Homo sapiens B4DH52 (General transcription factor II-I)

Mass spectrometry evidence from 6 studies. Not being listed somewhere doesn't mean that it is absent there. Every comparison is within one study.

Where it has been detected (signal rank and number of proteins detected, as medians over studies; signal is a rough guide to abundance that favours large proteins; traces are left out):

  GAMG cells; #660 of 7400 (1 study)
  HMC3 cells; #1000 of 8200 (1 study)
  breast; #2700 of 7300 (1 study)

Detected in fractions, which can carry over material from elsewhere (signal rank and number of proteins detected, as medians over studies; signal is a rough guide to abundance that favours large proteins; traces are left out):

  naive pluripotent stem cells, chromatin; #240 of 5600 (1 study)

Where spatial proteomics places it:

  nucleus; HEK293 cells

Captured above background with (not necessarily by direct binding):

  anti-FLAG (FLAG-TCF7L1) pull-down vs IgG control [chromatin immunoprecipitates from doxycycline-induced human H9-TCF7L1 embryonic stem cells]: 6.5x (n=3)